Homo sapiens YIPF4, Protein YIPF4 [Q9BSR8] (entries 1 to 189 of 378)

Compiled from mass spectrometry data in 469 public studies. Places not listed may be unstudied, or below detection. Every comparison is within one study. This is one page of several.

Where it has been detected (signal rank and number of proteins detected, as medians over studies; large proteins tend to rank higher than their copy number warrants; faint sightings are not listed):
* IMR-90 cells | no. 450 of 7500 (1 study)
* iPSC-derived dopaminergic neurons | no. 540 of 8800 (1 study)
* jejunal enterocytes | no. 1100 of 6200 (1 study)
* myotubes | no. 1100 of 4800 (1 study)
* CaOV3 cells | no. 1200 of 5000 (1 study)
* intestinal organoid monolayers (Homo sapiens with microbial community) | no. 1300 of 6300 (1 study)
* NCI-H660 cells | no. 1700 of 9500 (1 study)
* pancreatic islets | no. 1500 of 6900 (1 study)
* glioma stem cells | no. 1900 of 8500 (2 studies, 640 to 3200)
* colorectal tumor | no. 1900 of 8000 (2 studies, 1500 to 2200)
* MelJuSo cells | no. 1700 of 6700 (1 study)
* SK-MEL-2 cells | no. 1700 of 6600 (1 study)
* exocrine pancreas | no. 1700 of 5800 (2 studies, 1600 to 1900)
* head and neck squamous cell carcinoma tumor | no. 2200 of 9200 (1 study)
* neural stem cells | no. 2200 of 8400 (2 studies, 1800 to 2500)
* OVSAHO cells | no. 1700 of 5000 (1 study)
* gingival fibroblasts (Homo sapiens with Human alphaherpesvirus 1) | no. 1800 of 5200 (1 study)
* blood outgrowth endothelial cells | no. 2200 of 8300 (1 study)
* RMG-1 cells | no. 1300 of 2500 (1 study)
* fibroblasts | no. 2000 of 6100 (2 studies, 1900 to 2000)
* LNCaP cells | no. 2100 of 6600 (3 studies, 1100 to 2200)
* SK-MEL-147 cells | no. 2300 of 8000 (1 study)
* NUGC-4 cells | no. 1300 of 2300 (1 study)
* aortic endothelial cells | no. 2400 of 8600 (1 study)
* 3D bone model | no. 1500 of 3300 (1 study)
* induced hepatocytes | no. 2000 of 5900 (1 study)
* HepG2 cells | no. 2300 of 7400 (14 studies, middle half 1800 to 2600)
* H460 cells | no. 2200 of 6500 (1 study)
* liver endothelial cells | no. 2500 of 8400 (1 study)
* BLM cells | no. 2400 of 7700 (1 study)
* patient-derived tumoroids | no. 2200 of 6600 (1 study)
* colon goblet cells | no. 2300 of 6800 (1 study)
* NIH:OVCAR-3 cells | no. 1900 of 4900 (1 study)
* HFF-1 cells | no. 2300 of 6500 (2 studies, 1700 to 2800)
* placenta barrier model | no. 2400 of 7000 (1 study)
* LPS141 cells | no. 2300 of 6600 (1 study)
* EA.hy926 cells | no. 2500 of 7900 (2 studies, 1000 to 4000)
* Panc-1 cells | no. 2400 of 7200 (4 studies, 2300 to 4500)
* Flp-In 293 cells | no. 2500 of 7700 (1 study)
* NCI-H1975 cells | no. 2500 of 7900 (1 study)
* brain endothelial cells | no. 2600 of 8500 (1 study)
* lung endothelial cells | no. 2600 of 8500 (1 study)
* KURAMOCHI cells | no. 2100 of 5100 (1 study)
* DU145 cells | no. 2300 of 6200 (2 studies, 1900 to 2700)
* A431 cells | no. 2300 of 6200 (2 studies, 2100 to 2500)
* SK-OV-3 cells | no. 2100 of 4900 (2 studies, 1600 to 2500)
* HSC-6 cells | no. 1700 of 3200 (1 study)
* iPSC-derived macrophages | no. 2200 of 5300 (3 studies, 1200 to 2700)
* COR-L24 cells | no. 2800 of 8500 (1 study)
* EBC-1 cells | no. 2500 of 7100 (1 study)
* breast tumor | no. 2100 of 4700 (2 studies, 1400 to 2700)
* iPSC-derived midbrain dopaminergic neurons | no. 2500 of 6800 (2 studies, 1700 to 3200)
* neural progenitor cells | no. 2400 of 6500 (2 studies, 1600 to 3300)
* MV4-11 cells | no. 2500 of 7000 (4 studies, 2000 to 2600)
* THP-1 macrophages | no. 2300 of 5500 (4 studies, 1900 to 3400)
* iPSC-derived cardiomyocytes | no. 2800 of 8500 (2 studies, 2400 to 3200)
* A2780 cells | no. 2600 of 7300 (3 studies, 2600 to 4200)
* thoracic aorta | no. 2500 of 6800 (1 study)
* U2OS cells | no. 2700 of 7600 (7 studies, 1900 to 5100)
* prostate cancer organoids | no. 2600 of 7100 (1 study)
* skin fibroblasts | no. 2200 of 5100 (4 studies, 1200 to 5300)
* SCC-25 cells | no. 1800 of 3300 (1 study)
* SU.86.86 cells | no. 2800 of 7900 (1 study)
* iPSC-derived midbrain progenitor cells | no. 2600 of 6700 (1 study)
* jejunal mucosa | no. 2600 of 6400 (1 study)
* LP-1 cells | no. 2900 of 8100 (1 study)
* Calu-3 cells | no. 2800 of 7400 (2 studies, 2400 to 3100)
* liver | no. 2400 of 5600 (5 studies, 2100 to 4300)
* CD4+ T cells | no. 2900 of 7700 (2 studies, 1600 to 4200)
* 22Rv1 cells | no. 2600 of 6300 (4 studies, 1300 to 3800)
* CD4+ CAR-T cells | no. 2300 of 5100 (1 study)
* lymphoma cell lines | no. 3100 of 9100 (1 study)
* articular chondrocytes | no. 2800 of 7200 (1 study)
* bile duct | no. 2300 of 4600 (1 study)
* cholangiocytes | no. 2900 of 7500 (1 study)
* Huh7 cells (Homo sapiens with MERS coronavirus) | no. 2800 of 6900 (1 study)
* NCI-H2030 cells | no. 2700 of 6200 (1 study)
* primary hepatocytes | no. 2500 of 5400 (2 studies, 2400 to 2600)
* Merkel cell carcinoma xenograft tumor (Homo sapiens with Mus musculus) | no. 3500 of 11000 (1 study)
* MCF10A cells | no. 2900 of 7300 (4 studies, 2200 to 4200)
* DLD-1 cells | no. 3000 of 7800 (4 studies, 2600 to 4500)
* OE19 cells | no. 2000 of 3200 (1 study)
* OKF6/TERT1 cells | no. 2200 of 4100 (1 study)
* kidney endothelial cells | no. 3200 of 8500 (1 study)
* HAP1 cells | no. 2900 of 7100 (7 studies, 2000 to 5000)
* cancer-associated fibroblasts | no. 2800 of 6700 (2 studies, 2600 to 3100)
* IGROV1 cells | no. 2500 of 5200 (1 study)
* SF188 cells | no. 1800 of 2800 (1 study)
* pancreas | no. 2800 of 6200 (3 studies, 1400 to 2900)
* mesangial cells | no. 2900 of 6800 (1 study)
* BE(2)-C cells | no. 3000 of 7400 (1 study)
* MCF-7 cells | no. 2800 of 6500 (18 studies, middle half 2500 to 3900)
* Hs 578T cells | no. 2700 of 5800 (1 study)
* SW480 cells | no. 3200 of 8200 (4 studies, 1900 to 4700)
* SW1463 cells | no. 3300 of 8600 (1 study)
* pluripotent stem cells | no. 2700 of 5600 (1 study)
* THP-1 cells | no. 2700 of 5900 (8 studies, middle half 2400 to 3100)
* peripheral blood mononuclear cells | no. 2900 of 6600 (1 study)
* AGS cells | no. 2600 of 5300 (3 studies, 2400 to 2700)
* 1321N1 cells | no. 3700 of 11000 (1 study)
* T47D cells | no. 2800 of 5900 (1 study)
* astrocytes (Homo sapiens with Human immunodeficiency virus 1 with Severe acute respiratory syndrome coronavirus 2) | no. 2700 of 5600 (1 study)
* RD cells | no. 3200 of 7700 (2 studies, 2800 to 3500)
* HCT-15 cells | no. 2800 of 5900 (2 studies, 2200 to 3400)
* KM12 cells | no. 3000 of 6700 (1 study)
* K562 cells | no. 3000 of 7000 (15 studies, middle half 2700 to 3600)
* dermal fibroblasts | no. 2700 of 5700 (5 studies, 1600 to 3400)
* induced neurons | no. 3200 of 7600 (1 study)
* gastric cancer cell lines | no. 3200 of 7500 (1 study)
* HT-1080 cells | no. 3300 of 8200 (3 studies, 2900 to 5200)
* KMS-34 cells | no. 2500 of 4700 (1 study)
* PC-3 cells | no. 3200 of 7500 (5 studies, 1600 to 4700)
* OPM-2 cells | no. 3400 of 8100 (1 study)
* mesenchymal stem cells | no. 2600 of 4800 (2 studies, 660 to 4500)
* monocyte-derived macrophages | no. 2900 of 5900 (3 studies, 1600 to 3100)
* HEK293 cells | no. 3200 of 7300 (15 studies, middle half 2500 to 4000)
* Calu-3 cells (Homo sapiens with Severe acute respiratory syndrome coronavirus 2) | no. 3200 of 7400 (3 studies, 2900 to 4500)
* limbal epithelial stem cells | no. 2400 of 4100 (1 study)
* umbilical vein endothelial cells | no. 3000 of 6200 (2 studies, 2200 to 3700)
* prostate cancer cells | no. 3500 of 8400 (2 studies, 3000 to 3900)
* adipose-derived stem cells | no. 2100 of 3100 (1 study)
* OCI-AML2 cells | no. 2500 of 4400 (1 study)
* breast | no. 3300 of 7300 (1 study)
* jejunal enteroids | no. 3100 of 6700 (1 study)
* Caco-2 cells (Homo sapiens with Severe acute respiratory syndrome coronavirus 2) | no. 3000 of 5900 (2 studies, 2900 to 3100)
* Huh7 cells (Homo sapiens with Severe acute respiratory syndrome coronavirus 2) | no. 3400 of 7600 (1 study)
* ES-2 cells | no. 2700 of 4800 (1 study)
* SK-N-BE(2)-C cells | no. 2700 of 4700 (1 study)
* SK-MEL-28 cells | no. 3300 of 7000 (2 studies, 2000 to 4500)
* Ramos cells | no. 2900 of 5400 (2 studies, 1900 to 3800)
* A549 cells | no. 3400 of 7500 (14 studies, middle half 2400 to 4200)
* CD8+ CAR-T cells | no. 3100 of 6400 (1 study)
* Caco-2 cells | no. 3000 of 5900 (2 studies, 2900 to 3100)
* HT-29 cells | no. 3400 of 7500 (5 studies, 2100 to 4100)
* MEG-01 cells | no. 3400 of 7300 (2 studies, 3100 to 3600)
* lung adenocarcinoma cells | no. 3300 of 7100 (2 studies, 3100 to 3500)
* H441 cells | no. 3400 of 7600 (3 studies, 1500 to 3900)
* Huh7 cells | no. 3400 of 7400 (9 studies, middle half 2600 to 3700)
* ARPE-19 cells | no. 3200 of 6600 (2 studies, 1800 to 4600)
* iPSC-derived cardioids | no. 2700 of 4600 (1 study)
* medulloblastoma | no. 3600 of 8200 (1 study)
* LGG275 astrocytoma cells | no. 2900 of 5300 (1 study)
* MDA-MB-231 cells | no. 3100 of 5900 (12 studies, middle half 2300 to 3800)
* colorectal adenoma | no. 2900 of 5200 (2 studies, 2700 to 3100)
* SiHa cells (Homo sapiens with Human papillomavirus type 16) | no. 2500 of 3900 (1 study)
* DAOY cells | no. 3100 of 5900 (2 studies, 2200 to 3900)
* astrocytes (Homo sapiens with Severe acute respiratory syndrome coronavirus 2) | no. 3000 of 5600 (1 study)
* medulloblastoma tumor | no. 3700 of 8300 (1 study)
* glioblastoma cells | no. 3400 of 7200 (3 studies, 2600 to 3600)
* metastatic pancreatic ductal adenocarcinoma tumor | no. 3400 of 7000 (1 study)
* Jurkat cells | no. 3600 of 8000 (4 studies, 2200 to 4100)
* astrocytes | no. 2800 of 4800 (2 studies)
* KYSE-270 cells | no. 3700 of 8300 (1 study)
* 293T cells (Homo sapiens with Severe acute respiratory syndrome coronavirus 2) | no. 3500 of 7600 (1 study)
* GP2d cells | no. 3200 of 6200 (1 study)
* MUTZ-3 cells | no. 2600 of 4200 (1 study)
* 293T cells | no. 3600 of 7600 (1 study)
* iPSC-derived neurons | no. 3700 of 8100 (3 studies, 3200 to 4800)
* transplanted colon organoids | no. 3400 of 6700 (1 study)
* A375 cells | no. 3300 of 6200 (7 studies, 2600 to 6100)
* hepatocytes | no. 2900 of 4800 (4 studies, 1900 to 3400)
* N/TERT-1 keratinocytes | no. 3400 of 6900 (1 study)
* lung tumor | no. 3400 of 6800 (2 studies, 2400 to 4500)
* pancreatic duct-like organoids | no. 3000 of 5200 (2 studies, 2600 to 3400)
* SUM159PT cells | no. 3100 of 5400 (2 studies, 2700 to 3400)
* endothelial colony forming cells | no. 3800 of 8300 (1 study)
* bone marrow mesenchymal stromal cells | no. 2900 of 4800 (2 studies, 2000 to 3800)
* OE33 cells | no. 3100 of 5500 (1 study)
* A673 cells | no. 3300 of 6300 (1 study)
* A549 cells (Homo sapiens with Influenza A virus) | no. 3900 of 8600 (3 studies, 2700 to 5100)
* keratinocytes | no. 2800 of 4600 (2 studies, 2800 to 2900)
* cardiac endothelial cells | no. 3900 of 8400 (1 study)
* bone marrow plasma cells | no. 3200 of 5900 (1 study)
* Mast97 cells | no. 3900 of 8700 (1 study)
* U1 cells (Homo sapiens with Human immunodeficiency virus 1) | no. 3400 of 6400 (1 study)
* TT cells | no. 3800 of 8100 (1 study)
* embryonic stem cells | no. 3900 of 8400 (2 studies, 2000 to 5700)
* hepatic stellate cells | no. 3400 of 6400 (1 study)
* U-87 MG cells | no. 3800 of 7900 (2 studies, 2800 to 4800)
* MAST109 cells | no. 4000 of 8700 (1 study)
* SH-SY5Y cells | no. 3700 of 7500 (11 studies, middle half 3000 to 4400)
* induced pluripotent stem cells | no. 3800 of 7800 (7 studies, 3000 to 5300)
* granulosa cells | no. 2900 of 4600 (3 studies, 1900 to 3100)
* brain microvascular endothelial cells | no. 2900 of 4500 (4 studies, 1400 to 3200)
* MIA PaCa-2 cells | no. 3500 of 6400 (4 studies, 2500 to 3800)
* Ishikawa cells | no. 3600 of 6800 (1 study)
* EGI-1 cells | no. 3300 of 5800 (1 study)
* anterior lens capsule | no. 3200 of 5500 (1 study)
* HEK293T cells | no. 3700 of 7300 (13 studies, middle half 2900 to 4300)